# Schizosaccharomyces pombe irs1 (Isoleucine--tRNA ligase, cytoplasmic)

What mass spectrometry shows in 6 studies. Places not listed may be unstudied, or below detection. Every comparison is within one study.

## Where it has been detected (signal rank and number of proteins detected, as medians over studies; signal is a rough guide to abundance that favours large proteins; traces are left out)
• cultured cells [#140 of 1800 (4 studies, 120 to 180)]

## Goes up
• culture medium of Schizosaccharomyces pombe cells grown in defined synthetic medium for 12 h; phosphate starvation for 12 h vs phosphate-replete medium: 1.8× (n=3)

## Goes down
• Schizosaccharomyces pombe whole-cell lysates; phosphate-free medium for 8 h vs before starvation: 1.4×
• Schizosaccharomyces pombe whole-cell lysates; phosphate-free medium for 12 h vs before starvation: 1.7×
• Schizosaccharomyces pombe whole-cell lysates; phosphate-free medium for 24 h vs before starvation: 2.3×